Title: CG3436 – CG3436, isoform A, Drosophila melanogaster

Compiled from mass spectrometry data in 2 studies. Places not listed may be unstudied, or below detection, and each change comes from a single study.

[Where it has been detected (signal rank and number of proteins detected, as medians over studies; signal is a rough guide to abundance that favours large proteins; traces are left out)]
- S2R+ cells  #2600 of 4200 (1 study)

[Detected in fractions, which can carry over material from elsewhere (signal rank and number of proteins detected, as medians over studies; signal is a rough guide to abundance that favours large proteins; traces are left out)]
- embryo, nucleus  #230 of 3600 (1 study)

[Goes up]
- Virilizer knockdown vs lacZ control knockdown — Drosophila S2R+ cells — 1.6x (n=4)